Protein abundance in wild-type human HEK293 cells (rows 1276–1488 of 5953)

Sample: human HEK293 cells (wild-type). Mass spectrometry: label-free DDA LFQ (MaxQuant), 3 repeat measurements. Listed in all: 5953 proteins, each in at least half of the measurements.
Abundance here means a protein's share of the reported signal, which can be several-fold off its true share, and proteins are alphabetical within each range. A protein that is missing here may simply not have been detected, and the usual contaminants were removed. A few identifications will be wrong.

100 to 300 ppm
AATF – Protein AATF
ABCE1 – ATP-binding cassette sub-family E member 1
ABLIM1 – Actin-binding LIM protein 1
ACADM – Medium-chain specific acyl-CoA dehydrogenase, mitochondrial
ACOT13 – Acyl-coenzyme A thioesterase 13
ACOT7 – Cytosolic acyl coenzyme A thioester hydrolase
ACTR2 – Actin-related protein 2
ALCAM – CD166 antigen
ALDH5A1 – Succinate-semialdehyde dehydrogenase, mitochondrial
ARF4 – ADP-ribosylation factor 4
ARL6IP1 – ADP-ribosylation factor-like protein 6-interacting protein 1
ASNS – Asparagine synthetase [glutamine-hydrolyzing]
ATOX1 – Copper transport protein ATOX1
ATP1B1 – Sodium/potassium-transporting ATPase subunit beta-1
AUP1 – Lipid droplet-regulating VLDL assembly factor AUP1
BLVRA – Biliverdin reductase A
BRD2 – Bromodomain-containing protein 2
BYSL – Bystin
BZW1 – eIF5-mimic protein 2
CAD – Multifunctional protein CAD
CAPNS1 – Calpain small subunit 1
CCDC124 – Coiled-coil domain-containing protein 124
CD276 – CD276 antigen
CD2AP – CD2-associated protein
CD59 – CD59 glycoprotein
CDC42BPA – Serine/threonine-protein kinase MRCK alpha
CEBPZ – CCAAT/enhancer-binding protein zeta
CHAC2 – Glutathione-specific gamma-glutamylcyclotransferase 2
CHAF1B – Chromatin assembly factor 1 subunit B
CHLSN – Protein cholesin
CHMP4A – Charged multivesicular body protein 4a
CIAPIN1 – Anamorsin
CISD2 – CDGSH iron-sulfur domain-containing protein 2
CNNM2 – Metal transporter CNNM2
COPS2 – COP9 signalosome complex subunit 2
COPS3 – COP9 signalosome complex subunit 3
CPNE1 – Copine-1
CRKL – Crk-like protein
CSTF2 – Cleavage stimulation factor subunit 2
CTSB – Cathepsin B
CXADR – Coxsackievirus and adenovirus receptor
CZIB – CXXC motif containing zinc binding protein
DCXR – L-xylulose reductase
DDX42 – ATP-dependent RNA helicase DDX42
DDX52 – Probable ATP-dependent RNA helicase DDX52
DIAPH1 – Protein diaphanous homolog 1
DMAC1 – Distal membrane-arm assembly complex protein 1
DNM1L – Dynamin-1-like protein
DNM2 – Dynamin-2
DNTTIP2 – Deoxynucleotidyltransferase terminal-interacting protein 2
DSG2 – Desmoglein-2
DTYMK – Thymidylate kinase
DYNC1I2 – Cytoplasmic dynein 1 intermediate chain 2
EIF3H – Eukaryotic translation initiation factor 3 subunit H
ENSA – Alpha-endosulfine
ENY2 – Transcription and mRNA export factor ENY2
ERLIN2 – Erlin-2
ERP44 – Endoplasmic reticulum resident protein 44
FAM50A – Protein FAM50A
FKBP10 – Peptidyl-prolyl cis-trans isomerase FKBP10
FKBP2 – Peptidyl-prolyl cis-trans isomerase FKBP2
GNB2 – Guanine nucleotide-binding protein G(I)/G(S)/G(T) subunit beta-2
GOT1 – Aspartate aminotransferase, cytoplasmic
GRHPR – Glyoxylate reductase/hydroxypyruvate reductase
GTF3C1 – General transcription factor 3C polypeptide 1
HAGH – Hydroxyacylglutathione hydrolase, mitochondrial
HCFC1 – Host cell factor 1
HDDC2 – 5'-deoxynucleotidase HDDC2
HEATR1 – HEAT repeat-containing protein 1
HIBADH – 3-hydroxyisobutyrate dehydrogenase, mitochondrial
HIBCH – 3-hydroxyisobutyryl-CoA hydrolase, mitochondrial
HK1 – Hexokinase-1
HLA-C – HLA class I histocompatibility antigen, C alpha chain
HSBP1 – Heat shock factor-binding protein 1
ISOC1 – Isochorismatase domain-containing protein 1
ITPA – Inosine triphosphate pyrophosphatase
LAMTOR1 – Ragulator complex protein LAMTOR1
LAP3 – Cytosol aminopeptidase
LARP1 – La-related protein 1
LARP7 – La-related protein 7
LRIF1 – Ligand-dependent nuclear receptor-interacting factor 1
LSM14A – Protein LSM14 homolog A
LSM5 – U6 snRNA-associated Sm-like protein LSm5
LSM6 – U6 snRNA-associated Sm-like protein LSm6
LSS – Lanosterol synthase
LYRM7 – Complex III assembly factor LYRM7
MACF1 – Microtubule-actin cross-linking factor 1, isoforms 1/2/3/4/5
MAP4 – Microtubule-associated protein 4
MAT2B – Methionine adenosyltransferase 2 subunit beta
MCCC2 – Methylcrotonoyl-CoA carboxylase beta chain, mitochondrial
MCFD2 – Multiple coagulation factor deficiency protein 2
MCTS1/MCTS2 – Malignant T-cell-amplified sequence 1
MDC1 – Mediator of DNA damage checkpoint protein 1
METAP2 – Methionine aminopeptidase 2
MIX23 – Protein MIX23
MMAB – Corrinoid adenosyltransferase MMAB
MMGT1 – ER membrane protein complex subunit 5
MPDU1 – Mannose-P-dolichol utilization defect 1 protein
MPI – Mannose-6-phosphate isomerase
MRPL28 – Large ribosomal subunit protein bL28m
MRPL3 – Large ribosomal subunit protein uL3m
MRPL39 – Large ribosomal subunit protein mL39
MRPL4 – Large ribosomal subunit protein uL4m
MRPL40 – Large ribosomal subunit protein mL40
MRPL47 – Large ribosomal subunit protein uL29m
MRPL49 – Large ribosomal subunit protein mL49
MRPS12 – Small ribosomal subunit protein uS12m
MRPS18B – Small ribosomal subunit protein mS40
MRPS25 – Small ribosomal subunit protein mS25
MRPS34 – Small ribosomal subunit protein mS34
MRPS9 – Small ribosomal subunit protein uS9m
MTX1 – Metaxin-1
MYCBP – c-Myc-binding protein
MYO5C – Unconventional myosin-Vc
NANS – N-acetylneuraminate-9-phosphate synthase
NAT10 – RNA cytidine acetyltransferase
NCLN – BOS complex subunit NCLN
NDUFA10 – NADH dehydrogenase [ubiquinone] 1 alpha subcomplex subunit 10, mitochondrial
NDUFA12 – NADH dehydrogenase [ubiquinone] 1 alpha subcomplex subunit 12
NDUFA7 – NADH dehydrogenase [ubiquinone] 1 alpha subcomplex subunit 7
NDUFA9 – NADH dehydrogenase [ubiquinone] 1 alpha subcomplex subunit 9, mitochondrial
NDUFAF3 – NADH dehydrogenase [ubiquinone] 1 alpha subcomplex assembly factor 3
NDUFB3 – NADH dehydrogenase [ubiquinone] 1 beta subcomplex subunit 3
NENF – Neudesin
NFS1 – Cysteine desulfurase
NKRF – NF-kappa-B-repressing factor
NMT1 – Glycylpeptide N-tetradecanoyltransferase 1
NOP16 – Nucleolar protein 16
NOP53 – Ribosome biogenesis protein NOP53
NUP133 – Nuclear pore complex protein Nup133
NUP210 – Nuclear pore membrane glycoprotein 210
OPA1 – Dynamin-like GTPase OPA1, mitochondrial
PCNP – PEST proteolytic signal-containing nuclear protein
PDCD4 – Programmed cell death protein 4
PFDN1 – Prefoldin subunit 1
PFDN4 – Prefoldin subunit 4
POLR1C – DNA-directed RNA polymerases I and III subunit RPAC1
POLR2J/POLR2J3/POLR2J2 – DNA-directed RNA polymerase II subunit RPB11-a
POLR2L – DNA-directed RNA polymerases I, II, and III subunit RPABC5
POR – NADPH--cytochrome P450 reductase
PPA2 – Inorganic pyrophosphatase 2, mitochondrial
PPIE – Peptidyl-prolyl cis-trans isomerase E
PPIH – Peptidyl-prolyl cis-trans isomerase H
PPIL3 – Peptidyl-prolyl cis-trans isomerase-like 3
PPP1R2/PPP1R2B – Protein phosphatase inhibitor 2
PPP1R7 – Protein phosphatase 1 regulatory subunit 7
PPP1R8 – Nuclear inhibitor of protein phosphatase 1
PQBP1 – Polyglutamine-binding protein 1
PRP4K – Serine/threonine-protein kinase PRP4 homolog
PRPSAP2 – Phosphoribosyl pyrophosphate synthase-associated protein 2
PSMD10 – 26S proteasome non-ATPase regulatory subunit 10
PSMF1 – Proteasome inhibitor PI31 subunit
PTRH2 – Peptidyl-tRNA hydrolase 2, mitochondrial
PTRHD1 – Putative peptidyl-tRNA hydrolase PTRHD1
PUM3 – Pumilio homolog 3
PWP2 – Periodic tryptophan protein 2 homolog
PYCR1 – Pyrroline-5-carboxylate reductase 1, mitochondrial
PYGL – Glycogen phosphorylase, liver form
RAD51 – DNA repair protein RAD51 homolog 1
RBM12 – RNA-binding protein 12
RBM17 – Splicing factor 45
RNF2 – E3 ubiquitin-protein ligase RING2
RRBP1 – Ribosome-binding protein 1
S100A10 – Protein S100-A10
SARS1 – Serine--tRNA ligase, cytoplasmic
SCAMP2 – Secretory carrier-associated membrane protein 2
SCO2 – Protein SCO2 homolog, mitochondrial
SDF2L1 – Stromal cell-derived factor 2-like protein 1
SEC11A – Signal peptidase complex catalytic subunit SEC11A
SEC61A1 – Protein transport protein Sec61 subunit alpha isoform 1
SGSH – N-sulphoglucosamine sulphohydrolase
SGTA – Small glutamine-rich tetratricopeptide repeat-containing protein alpha
SPCS1 – Signal peptidase complex subunit 1
SRPRB – Signal recognition particle receptor subunit beta
SUCLG2 – Succinate--CoA ligase [GDP-forming] subunit beta, mitochondrial
SUPT4H1 – Transcription elongation factor SPT4
SYAP1 – Synapse-associated protein 1
SYPL1 – Synaptophysin-like protein 1
TCERG1 – Transcription elongation regulator 1
TFRC – Transferrin receptor protein 1
TIAL1 – Nucleolysin TIAR
TMEM11 – Transmembrane protein 11, mitochondrial
TOP2B – DNA topoisomerase 2-beta
TPD52L2 – Tumor protein D54
TRMT10C – tRNA methyltransferase 10 homolog C
TRMT112 – Multifunctional methyltransferase subunit TRM112-like protein
TUBB4A – Tubulin beta-4A chain
UBE2K – Ubiquitin-conjugating enzyme E2 K
UBQLN1 – Ubiquilin-1
USP1 – Ubiquitin carboxyl-terminal hydrolase 1
USP5 – Ubiquitin carboxyl-terminal hydrolase 5
WDR18 – WD repeat-containing protein 18
WDR77 – Methylosome protein WDR77
YARS2 – Tyrosine--tRNA ligase, mitochondrial
ZC3H14 – Zinc finger CCCH domain-containing protein 14
ZNF518A – Zinc finger protein 518A

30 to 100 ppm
AFG2A – ATPase family gene 2 protein homolog A
ALDH3A2 – Aldehyde dehydrogenase family 3 member A2
BCAT2 – Branched-chain-amino-acid aminotransferase, mitochondrial
DDX56 – Probable ATP-dependent RNA helicase DDX56
EIF4A2 – Eukaryotic initiation factor 4A-II
G6PD – Glucose-6-phosphate 1-dehydrogenase
GABARAPL2 – Gamma-aminobutyric acid receptor-associated protein-like 2
IDH1 – Isocitrate dehydrogenase [NADP] cytoplasmic
MACROD1 – ADP-ribose glycohydrolase MACROD1
METAP1 – Methionine aminopeptidase 1
PLRG1 – Pleiotropic regulator 1
PNPT1 – Polyribonucleotide nucleotidyltransferase 1, mitochondrial
QKI – KH domain-containing RNA-binding protein QKI
RBM15 – RNA-binding protein 15
SMNDC1 – Survival of motor neuron-related-splicing factor 30
SUGT1 – Protein SGT1 homolog
TBCE – Tubulin-specific chaperone E